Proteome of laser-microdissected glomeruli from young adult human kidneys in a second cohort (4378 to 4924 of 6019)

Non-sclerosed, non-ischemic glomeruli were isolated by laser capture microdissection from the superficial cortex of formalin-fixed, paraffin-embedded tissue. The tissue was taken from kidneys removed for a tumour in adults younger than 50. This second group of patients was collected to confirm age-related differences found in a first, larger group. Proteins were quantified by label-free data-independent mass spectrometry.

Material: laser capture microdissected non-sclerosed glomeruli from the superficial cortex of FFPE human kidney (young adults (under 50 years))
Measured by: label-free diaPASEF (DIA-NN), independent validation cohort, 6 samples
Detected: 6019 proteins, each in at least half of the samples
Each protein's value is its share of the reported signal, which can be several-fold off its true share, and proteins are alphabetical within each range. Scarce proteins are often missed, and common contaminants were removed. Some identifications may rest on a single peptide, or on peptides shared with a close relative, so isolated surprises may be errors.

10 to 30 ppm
AAMP
ABLIM1
ACADL
ACBD5
ACBD6
ACOT8
ACOX3
ADAMTSL5
ADGRA2
ADH6
ADI1
ADPGK
AEBP1
AHCTF1
AMOT
AMPH
ANKLE2
ANKRD17
ANKRD28
ANTXR2
AP3M2
APLP2
ARFIP2
ARHGAP12
ARHGAP21
ARHGEF11
ARHGEF26
ARID1A
ARL6IP4
ARL6IP6
ARMCX2
ASAP1
ASB9
ATE1
ATG4B
ATP13A3
ATP5IF1
ATPAF1
ATRN
ATRX
B4GALT5
BABAM1
BCAP29
BCAS2
BCL10
BCL2L2
BECN1
BLOC1S4
BMI1
BMS1
BOD1
BRD2
BRD3
BTN2A1
C11orf52
C17orf75
C2CD5
C8orf33
CADM4
CAMSAP2
CAPS
CARD19
CARMIL1
CARS2
CASC3
CASP1
CAV2
CAVIN3
CBR3
CBX5
CC2D1B
CCDC25
CCDC51
CD82
CDC16
CDC27
CDH2
CDH6
CELF1
CEP170B
CES1
CFDP1
CHERP
CHMP7
CHRAC1
CIAO2A
CLASP1
CLCN3
CLDN11
CLPTM1L
CMC4
CNN1
CNOT9
CNTN3
COG7
COMMD1
COMMD7
COPS7B
COQ3
COQ9
CPN1
CPSF2
CRADD
CREBBP
CRHBP
CRNKL1
CSDC2
CSNK1G3
CTDSPL2
CWC27
CWF19L1
CYBA
CYBB
CYFIP2
CYP51A1
DAPK1
DCAF1
DCBLD2
DCUN1D1
DDB2
DDX54
DENND1A
DENND2B
DENND3
DENR
DEPTOR
DGKZ
DHRS11
DHX36
DIDO1
DIMT1
DIS3
DKC1
DMAP1
DMXL1
DNAJC1
DNAJC10
DNAJC19
DNAJC21
DNAJC7
DNAJC9
DTNBP1
DTX3L
EARS2
EFEMP2
EIF4G3
EMC7
ENOSF1
ENPP1
EOGT
EPHA2
EPPK1
EXD2
EXOC6
F13B
FAHD1
FAM120B
FAM184B
FAM20B
FAT1
FBLN2
FBXL20
FES
FGD4
FGGY
FHIP2A
FIBP
FILIP1L
FNDC3A
FNTB
FOXJ2
FPGT
FRG1
FUT8
FXN
GABARAPL2
GCC2
GCFC2
GCSH
GDAP2
GEMIN4
GFM2
GNE
GNG5
GNPDA2
GOLPH3L
GOSR2
GPAA1
GPAT4
GPC4
GPKOW
GPLD1
GPR89A
GSTA4
GTF3C5
H2AX
HABP4
HBQ1
HDAC2
HERPUD1
HEXIM1
HGSNAT
HK3
HMG20A
HOPX
HPF1
HPR
HS3ST3B1
HSCB
HSPA13
HSPA4L
ICAM3
IDH3G
IGHV3-13
IGHV5-51
IGKV1D-13
IGKV6-21
IGLV1-36
IGLV3-25
INIP
INTS10
INTS5
IPO8
IQSEC2
ITIH3
JAM2
KIF21A
KSR1
LBR
LDB3
LGALS9
LIG3
LIMD1
LIPC
LRCH3
LRRC8C
LRSAM1
LTBP3
M6PR
MAGI1
MAIP1
MAN1B1
MAP2K6
MAP3K2
MAP3K6
MAPRE2
MARCHF5
MASP2
MCM3
MDFIC
MED4
METTL15
MIER1
MINPP1
MIPEP
MLYCD
MMP7
MRC1
MRPL11
MRPL13
MRPL16
MRPL18
MRPL22
MRPL24
MRPL27
MRPL44
MRPL49
MRPL53
MRPL54
MRPL55
MRPS16
MRPS26
MRPS31
MRPS9
MT-ATP8
MTM1
MUC1
MVK
MYBBP1A
MYCBP2
MYO1F
MYO7B
MYOC
NAPEPLD
NCBP2
NCBP3
NCDN
NDUFC2
NELFA
NELFE
NF2
NFIB
NFRKB
NFXL1
NGLY1
NHSL2
NIFK
NME6
NMNAT3
NNMT
NOSIP
NR2C2
NRDC
NSDHL
NSUN2
NUB1
NUBPL
NUDCD3
NUDT12
NUDT9
NUP210
NUP50
NUP62
OAF
OCIAD2
OLFML2A
OSBPL1A
OSCP1
OTUD4
OTULIN
P3H2
P4HA1
P4HA2
P4HTM
PACS2
PALS2
PAPSS2
PARD6B
PATL1
PBX1
PCNA
PCP4
PDE1A
PDE8A
PDF
PDGFB
PDK2
PDSS2
PES1
PEX14
PHACTR2
PHF23
PHF5A
PIH1D1
PISD
PITPNM1
PJA1
PKP1
PLAT
PLCH1
PLGRKT
PLOD1
PLRG1
POLR2D
POLR2G
POU2F1
PPDPF
PPFIBP2
PPP1R14A
PPP1R3D
PPP2R2D
PPP3CC
PRAG1
PREPL
PRF1
PRG2
PRPS2
PRRC1
PSME3
PTDSS2
PTGIS
PTPN14
PTRH1
PUS7
PYGM
R3HDM2
RAB24
RAB3IL1
RAB6D
RAC2
RALBP1
RALGAPA1
RALGAPA2
RASA1
RASAL3
RBBP7
RBM27
REEP6
RETN
RFC2
RFC4
RFX5
RMND1
RNASE6
RNASET2
RNF220
RNMT
ROBO2
RPA3
RPAP1
RPL36AL
RPLP1
RPRD2
RPS29
RPS6KA4
RPS6KB1
RRM2B
S100A1
SAA1
SCARF1
SCFD2
SCO1
SCO2
SDAD1
SEC14L1
SEC63
SELENOO
SERPINE2
SETD1A
SETMAR
SFT2D2
SH2B1
SH3D19
SHBG
SHISA2
SIGIRR
SLC16A7
SLC17A5
SLC1A5
SLC22A13
SLC22A5
SLC25A42
SLC27A4
SLC2A13
SLC2A9
SLC33A1
SLC35A2
SLC3A1
SLC4A1AP
SLC67A1
SLPI
SMARCD2
SMCHD1
SMIM1
SMPD4
SNX29
SNX7
SP2
SPAG7
SPATA20
SPEN
SPINT1
SPTBN2
SPTLC2
SREK1
SRP19
SRSF4
SRXN1
ST3GAL1
STARD10
STAT2
STK11IP
STON2
STX16
SULT1A3
SUPT4H1
SUPV3L1
SYAP1
SYMPK
SYNRG
TACO1
TAMM41
TAPBPL
TARS2
TATDN1
TBC1D23
TBC1D8
TCAF2
TCF25
TCP11L1
TECPR2
TES
TGFB1
THNSL1
TIGAR
TIMM29
TIMM8B
TIMP1
TM9SF1
TMBIM6
TMEM160
TMEM201
TMEM263
TMEM41B
TMEM51
TMEM65
TMEM94
TMX2
TOR1A
TOR4A
TPPP
TPRKB
TRAPPC10
TRIM2
TRIM27
TRIM38
TRMT1
TRMT5
TRPV2
TSPAN7
TSPYL5
TTC9C
TXNDC9
UBAC1
UBAP1
UBE2A
UBE2H
UBL7
UBR1
UBR5
UGT1A6
UPF2
UQCC1
USP25
UTP18
VCAN
VILL
VPS50
VRK1
WASHC3
WBP2
WDR24
WDR36
WDR45B
WDR47
WDSUB1
WWC2
WWTR1
YME1L1
YPEL5
ZC2HC1A
ZC3H11A
ZC3H14
ZFYVE9
ZGPAT
ZNF24
ZNF428